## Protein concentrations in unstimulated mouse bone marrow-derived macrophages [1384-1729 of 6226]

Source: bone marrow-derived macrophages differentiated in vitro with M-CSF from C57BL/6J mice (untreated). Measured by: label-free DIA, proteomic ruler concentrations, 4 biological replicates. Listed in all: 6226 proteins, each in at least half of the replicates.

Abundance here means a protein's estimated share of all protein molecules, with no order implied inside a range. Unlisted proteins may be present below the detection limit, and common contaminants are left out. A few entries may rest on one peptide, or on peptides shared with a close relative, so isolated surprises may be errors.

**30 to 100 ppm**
Gene name	Name
Aars1	Alanine--tRNA ligase, cytoplasmic
Abce1	ATP-binding cassette sub-family E member 1
Abcf1	ATP-binding cassette sub-family F member 1
Abhd14b	Protein ABHD14B
Acox3	Peroxisomal acyl-coenzyme A oxidase 3
Acsl4	Long-chain-fatty-acid--CoA ligase 4
Actl6a	Actin-like protein 6A
Acyp1	Acylphosphatase-1
Adrm1	Proteasomal ubiquitin receptor ADRM1
Aip	AH receptor-interacting protein
Akr1b7	Aldo-keto reductase family 1 member B7
Alcam	CD166 antigen
Alg5	Dolichyl-phosphate beta-glucosyltransferase
Anp32e	Acidic leucine-rich nuclear phosphoprotein 32 family member E
Ap1s2	AP complex subunit sigma
Apip	Methylthioribulose-1-phosphate dehydratase
Apobr	Apolipoprotein B receptor
Arfgap1	ADP-ribosylation factor GTPase-activating protein 1
Arhgap18	Rho GTPase-activating protein 18
Arhgap45	Rho GTPase-activating protein 45
Arhgap9	Rho GTPase-activating protein 9
Arid1a	AT-rich interactive domain-containing protein 1A
Arl3	ADP-ribosylation factor-like protein 3
Arpc1a	Actin-related protein 2/3 complex subunit 1A
Arrb1	Beta-arrestin-1
Arsb	Arylsulfatase B
Ass1	Argininosuccinate synthase
Atg3	Ubiquitin-like-conjugating enzyme ATG3
Atp5f1d	ATP synthase F(1) complex subunit delta, mitochondrial
Bcas2	Pre-mRNA-splicing factor SPF27
Bin2	Bridging integrator 2
Bles03	UPF0696 protein C11orf68 homolog
Btf3l4	Transcription factor BTF3 homolog 4
Btk	Tyrosine-protein kinase BTK
Bud31	Protein BUD31 homolog
C1qa	Complement C1q subcomponent subunit A
C5ar1	C5a anaphylatoxin chemotactic receptor 1
Cars1	Cysteine--tRNA ligase, cytoplasmic
Casp3	Caspase-3
Cast	Calpastatin
Cbfb	Core-binding factor subunit beta
Ccdc22	Coiled-coil domain-containing protein 22
Ccl9	C-C motif chemokine 9
Cd48	CD48 antigen
Cdc73	Parafibromin
Cdk18	Cyclin-dependent kinase 18
Cdk6	Cyclin-dependent kinase 6
Celf2	CUGBP Elav-like family member 2
Cers2	Ceramide synthase 2
Chmp1a	Charged multivesicular body protein 1a
Chmp1b1	Charged multivesicular body protein 1B1
Chmp2a	Charged multivesicular body protein 2a
Chmp3	Charged multivesicular body protein 3
Chmp5	Charged multivesicular body protein 5
Cisd1	CDGSH iron-sulfur domain-containing protein 1
Clint1	Clathrin interactor 1
Cmas	CMP-N-acetylneuraminic acid synthase
Cnpy3	Protein canopy homolog 3
Colgalt1	Procollagen galactosyltransferase 1
Commd10	COMM domain-containing protein 10
Commd2	COMM domain-containing protein 2
Commd3	COMM domain-containing protein 3
Copg2	Coatomer subunit gamma-2
Cops6	COP9 signalosome complex subunit 6
Coq6	Ubiquinone biosynthesis monooxygenase COQ6, mitochondrial
Cox5b	Cytochrome c oxidase subunit 5B, mitochondrial
Cpt1a	Carnitine O-palmitoyltransferase 1, liver isoform
Csf1r	Macrophage colony-stimulating factor 1 receptor
Csnk2b	Casein kinase II subunit beta
Cst3	Cystatin-C
Ctbp1	C-terminal-binding protein 1
Ctbs	Di-N-acetylchitobiase
Ctps2	CTP synthase 2
Cyb5b	Cytochrome b5 type B
Cyb5r1	NADH-cytochrome b5 reductase 1
Dazap1	DAZ-associated protein 1
Dctn1	Dynactin subunit 1
Ddb1	DNA damage-binding protein 1
Ddx21	Nucleolar RNA helicase 2
Denr	Density-regulated protein
Dera	Deoxyribose-phosphate aldolase
Dhdh	Trans-1,2-dihydrobenzene-1,2-diol dehydrogenase
Dhrs4	Dehydrogenase/reductase SDR family member 4
Dhrs7	Dehydrogenase/reductase SDR family member 7
Dhx58	ATP-dependent RNA helicase DHX58
Dnaja1	DnaJ homolog subfamily A member 1
Dnajc13	DnaJ heat shock protein family (Hsp40) member C13
Dnajc7	DnaJ homolog subfamily C member 7
Dnajc8	DnaJ homolog subfamily C member 8
Dok1	Docking protein 1
Dok2	Docking protein 2
Drg1	Developmentally-regulated GTP-binding protein 1
Drg2	Developmentally-regulated GTP-binding protein 2
Dynlt1	Dynein light chain Tctex-type 1
Eif2a	Eukaryotic translation initiation factor 2A
Eif2ak2	Interferon-induced, double-stranded RNA-activated protein kinase
Eif4b	Eukaryotic translation initiation factor 4B
Eif4g1	Eukaryotic translation initiation factor 4 gamma 1
Eif5	Eukaryotic translation initiation factor 5
Eif5b	Eukaryotic translation initiation factor 5B
Ensa	Alpha-endosulfine
Epb41l1	Band 4.1-like protein 1
Erh	Enhancer of rudimentary homolog
Ero1a	ERO1-like protein alpha
Ewsr1	RNA-binding protein EWS
Ezr	Ezrin
Fabp3	Fatty acid-binding protein, heart
Fabp7	Fatty acid-binding protein, brain
Faf2	FAS-associated factor 2
FAM120A	Constitutive coactivator of PPAR-gamma-like protein 1
Fam162a	Protein FAM162A
Fasn	Fatty acid synthase
Fen1	Flap endonuclease 1
Fkbp3	Peptidyl-prolyl cis-trans isomerase FKBP3
Flot2	Flotillin-2
Frrs1	Ferric-chelate reductase 1
Fubp1	Far upstream element-binding protein 1
Galc	Galactocerebrosidase
Galnt2	Polypeptide N-acetylgalactosaminyltransferase 2
Gamt	Guanidinoacetate N-methyltransferase
Gart	Trifunctional purine biosynthetic protein adenosine-3
Gdi1	Rab GDP dissociation inhibitor alpha
Ggh	Gamma-glutamyl hydrolase
Gls	Glutaminase kidney isoform, mitochondrial
Glul	Glutamine synthetase
Gm5478	Predicted pseudogene 5478
Gmppb	Mannose-1-phosphate guanylyltransferase catalytic subunit beta
Gnai3	Guanine nucleotide-binding protein G(i) subunit alpha-3
Golt1b	Vesicle transport protein GOT1B
Gpd1l	Glycerol-3-phosphate dehydrogenase 1-like protein
Gpd2	Glycerol-3-phosphate dehydrogenase, mitochondrial
Gpx1	Glutathione peroxidase 1
Gpx4	Phospholipid hydroperoxide glutathione peroxidase GPX4
Grk2	Beta-adrenergic receptor kinase 1
H2ac21	Histone H2A type 2-B
H6pd	GDH/6PGL endoplasmic bifunctional protein
Hdac2	Histone deacetylase 2
Hebp1	Heme-binding protein 1
Hibadh	3-hydroxyisobutyrate dehydrogenase, mitochondrial
Hip1	Huntingtin-interacting protein 1
Hk2	Hexokinase-2
Hnrnpdl	Heterogeneous nuclear ribonucleoprotein D-like
Hnrnph1	Heterogeneous nuclear ribonucleoprotein H
Hnrnph3	Heterogeneous nuclear ribonucleoprotein H3
Hs1bp3	HCLS1-binding protein 3
Hsdl1	Inactive hydroxysteroid dehydrogenase-like protein 1
Hspbp1	Hsp70-binding protein 1
Hsph1	Heat shock protein 105 kDa
Ide	Insulin-degrading enzyme
Idh3g	Isocitrate dehydrogenase [NAD] subunit gamma 1, mitochondrial
Ifih1	Interferon-induced helicase C domain-containing protein 1
Igf2	Insulin-like growth factor 2
Igtp	Immunity-related GTPase family M protein 3
Iqgap2	Ras GTPase-activating-like protein IQGAP2
Irf5	Interferon regulatory factor 5
Isoc1	Isochorismatase domain-containing protein 1
Isyna1	Inositol-3-phosphate synthase 1
Itga5	Integrin alpha-5
Klc1	Kinesin light chain
Kpna4	Importin subunit alpha-3
Lbr	Delta(14)-sterol reductase LBR
Lgals9	Galectin-9
Lman1	Protein ERGIC-53
Lmnb2	Lamin-B2
Lrrc47	Leucine-rich repeat-containing protein 47
Lrrfip1	Leucine-rich repeat flightless-interacting protein 1
Lxn	Latexin
Lyrm4	LYR motif-containing protein 4
Man2b2	Epididymis-specific alpha-mannosidase
Map1s	Microtubule-associated protein 1S
Map2k3	Dual specificity mitogen-activated protein kinase kinase 3
Mapkapk2	MAP kinase-activated protein kinase 2
Mars1	Methionine--tRNA ligase, cytoplasmic
Mat2b	Methionine adenosyltransferase 2 subunit beta
Matr3	Matrin-3
Me2	NAD-dependent malic enzyme, mitochondrial
Memo1	Protein MEMO1
Mesd	LRP chaperone MESD
Mix23	Protein MIX23
Mndal	Myeloid cell nuclear differentiation antigen-like protein
Mob4	MOB-like protein phocein
Mocos	Molybdenum cofactor sulfurase
Mpc2	Mitochondrial pyruvate carrier 2
Mpdu1	Mannose-P-dolichol utilization defect 1 protein
Mtch1	Mitochondrial carrier homolog 1
Mthfd1	C-1-tetrahydrofolate synthase, cytoplasmic
Mthfd1l	Monofunctional C1-tetrahydrofolate synthase, mitochondrial
Mtpn	Myotrophin
Myo5a	Unconventional myosin-Va
Naa15	N-alpha-acetyltransferase 15, NatA auxiliary subunit
Napg	Gamma-soluble NSF attachment protein
Ndufa10	NADH dehydrogenase [ubiquinone] 1 alpha subcomplex subunit 10, mitochondrial
Ndufb3	NADH dehydrogenase [ubiquinone] 1 beta subcomplex subunit 3
Ndufs4	NADH dehydrogenase [ubiquinone] iron-sulfur protein 4, mitochondrial
Ndufs5	NADH dehydrogenase [ubiquinone] iron-sulfur protein 5
Ndufs8	NADH dehydrogenase [ubiquinone] iron-sulfur protein 8, mitochondrial
Nes	Nestin
Neu1	Sialidase-1
Nit1	Deaminated glutathione amidase
Nit2	Omega-amidase NIT2
Nnt	NAD(P) transhydrogenase, mitochondrial
Nop58	Nucleolar protein 58
Npc1	NPC intracellular cholesterol transporter 1
Nt5c2	Cytosolic purine 5'-nucleotidase
Nucb2	Nucleobindin-2
Nudcd2	NudC domain-containing protein 2
Nudt5	ADP-sugar pyrophosphatase
Numa1	Nuclear mitotic apparatus protein 1
Osbpl11	Oxysterol-binding protein
Oxr1	Oxidation resistance protein 1
P4ha1	Prolyl 4-hydroxylase subunit alpha-1
Parp1	Poly [ADP-ribose] polymerase
Parp9	Protein mono-ADP-ribosyltransferase PARP9
Parvb	Beta-parvin
Pbdc1	Protein PBDC1
Pcyt1a	Choline-phosphate cytidylyltransferase A
Pdxdc1	Pyridoxal-dependent decarboxylase domain-containing protein 1
Pf4	Platelet factor 4
Pgp	Glycerol-3-phosphate phosphatase
Phf5a	PHD finger-like domain-containing protein 5A
Phpt1	14 kDa phosphohistidine phosphatase
Pip4k2a	Phosphatidylinositol 5-phosphate 4-kinase type-2 alpha
Pitpnb	Phosphatidylinositol transfer protein beta isoform
Plaa	Phospholipase A-2-activating protein
Plac8	Placenta-specific gene 8 protein
Plekhf2	Pleckstrin homology domain-containing family F member 2
Pltp	Phospholipid transfer protein
Pmpcb	Mitochondrial-processing peptidase subunit beta
Ppic	Peptidyl-prolyl cis-trans isomerase C
Ppm1a	Protein phosphatase 1A
Ppp1r14b	Protein phosphatase 1 regulatory subunit 14B
Ppp1r18	Phostensin
Ppp4c	Serine/threonine-protein phosphatase 4 catalytic subunit
Ppp6c	Serine/threonine-protein phosphatase 6 catalytic subunit
Prpf8	Pre-mRNA-processing-splicing factor 8
Prxl2b	Prostamide/prostaglandin F synthase
Psme3	Proteasome activator complex subunit 3
Pstpip1	Proline-serine-threonine phosphatase-interacting protein 1
Ptgr2	Prostaglandin reductase 2
Ptrh2	Peptidyl-tRNA hydrolase 2, mitochondrial
Puf60	Poly(U)-binding-splicing factor PUF60
Pycr2	Pyrroline-5-carboxylate reductase 2
Rab11a	Ras-related protein Rab-11A
Rab3il1	Guanine nucleotide exchange factor for Rab-3A
Rangap1	Ran GTPase-activating protein 1
Rap2c	Ras-related protein Rap-2c
Rasa4	Ras GTPase-activating protein 4
Rassf2	Ras association domain-containing protein 2
Rbbp4	Histone-binding protein RBBP4
Rbm39	RNA-binding protein 39
Rbm8a	RNA-binding protein 8A
Rbx1	E3 ubiquitin-protein ligase RBX1
Rcc1	Regulator of chromosome condensation
Rdh11	Retinol dehydrogenase 11
Rela	Transcription factor p65
Retreg1	Reticulophagy regulator 1
Rexo2	Oligoribonuclease, mitochondrial
Rheb	GTP-binding protein Rheb
Ripk1	Receptor-interacting serine/threonine-protein kinase 1
Rnaset2a/Rnaset2b	Ribonuclease T2-A
Rnf213	E3 ubiquitin-protein ligase RNF213
Rnps1	RNA-binding protein with serine-rich domain 1
Rufy3	Protein RUFY3
S100a11	Protein S100-A11
Scarb2	Lysosome membrane protein 2
Scpep1	Retinoid-inducible serine carboxypeptidase
Sec13	Protein SEC13 homolog
Sec23a	Protein transport protein Sec23A
Sec31a	Protein transport protein Sec31A
Selenbp1	Methanethiol oxidase
Sephs1	Selenide, water dikinase 1
Serpinb6b	NK13
Sf1	Splicing factor 1
Sf3b1	Splicing factor 3B subunit 1
Sf3b2	Splicing factor 3B subunit 2
Sf3b6	Splicing factor 3B subunit 6
Sfxn1	Sideroflexin-1
Sgsh	Heparan N-sulfatase
Sh3bgrl2	SH3 domain-binding glutamic acid-rich-like protein 2
Sh3bp1	SH3 domain-binding protein 1
Sh3pxd2b	SH3 and PX domain-containing protein 2B
Shtn1	Shootin-1
Siae	Sialate O-acetylesterase
Sirt2	NAD-dependent protein deacetylase sirtuin-2
Slc25a22	Mitochondrial glutamate carrier 1
Slc35a4	Probable UDP-sugar transporter protein SLC35A4
Slc66a3	Solute carrier family 66 member 3
Slc7a8	Large neutral amino acids transporter small subunit 2
Snap29	Synaptosomal-associated protein 29
Snrnp200	U5 small nuclear ribonucleoprotein 200 kDa helicase
Snrnp70	U1 small nuclear ribonucleoprotein 70 kDa
Snrpb2	U2 small nuclear ribonucleoprotein B''
Sp100	Nuclear autoantigen Sp-100
Sp110	Sp110 nuclear body protein
Sphk2	Sphingosine kinase 2
Spin1	Spindlin-1
Srgap2	SLIT-ROBO Rho GTPase-activating protein 2
Srp14	Signal recognition particle 14 kDa protein
Srp54	Signal recognition particle subunit SRP54
Srsf5	Serine/arginine-rich splicing factor 5
Stat2	Signal transducer and activator of transcription
Steap3	Metalloreductase STEAP3
Stk24	Serine/threonine-protein kinase 24
Stoml2	Stomatin-like protein 2, mitochondrial
Sts	Steryl-sulfatase
Stx4	Syntaxin-4
Stxbp3	Syntaxin-binding protein 3
Supt4h1a/Supt4h1b	Transcription elongation factor SPT4-A
Syngr1	Synaptogyrin-1
Syngr2	Synaptogyrin-2
Sypl	Synaptophysin-like protein
Taok3	Serine/threonine-protein kinase TAO3
Thop1	Thimet oligopeptidase
Tm9sf3	Transmembrane 9 superfamily member 3
Tmed4	Transmembrane emp24 domain-containing protein 4
Tmem109	Voltage-gated monoatomic cation channel TMEM109
Tmx1	Thioredoxin-related transmembrane protein 1
Tnpo1	Transportin-1
Tollip	Toll-interacting protein
Tom1	Target of Myb1 membrane trafficking protein
Trappc1	Trafficking protein particle complex subunit 1
Trappc4	Trafficking protein particle complex subunit 4
Trappc5	Trafficking protein particle complex subunit 5
Trim14	Tripartite motif-containing protein 14
Trim25	E3 ubiquitin/ISG15 ligase TRIM25
Tsnax	Translin-associated protein X
Ttll12	Tubulin--tyrosine ligase-like protein 12
Tubb4a	Tubulin beta-4A chain
Uba2	SUMO-activating enzyme subunit 2
Uba6	Ubiquitin-like modifier-activating enzyme 6
Ubqln1	Ubiquilin-1
Ubxn1	UBX domain-containing protein 1
Uchl1	Ubiquitin carboxyl-terminal hydrolase isozyme L1
Ugdh	UDP-glucose 6-dehydrogenase
Unc93b1	Protein unc-93 homolog B1
Upf1	Regulator of nonsense transcripts 1
Vac14	Protein VAC14 homolog
Vbp1	Prefoldin subunit 3
Vma22	Vacuolar ATPase assembly protein VMA22
Vps11	Vacuolar protein sorting-associated protein 11 homolog
Vps16	Vacuolar protein sorting-associated protein 16 homolog
Vps26c	Vacuolar protein sorting-associated protein 26C
Vps35l	VPS35 endosomal protein-sorting factor-like
Vta1	Vacuolar protein sorting-associated protein VTA1 homolog
Wdr91	WD repeat-containing protein 91
Xpnpep1	Xaa-Pro aminopeptidase 1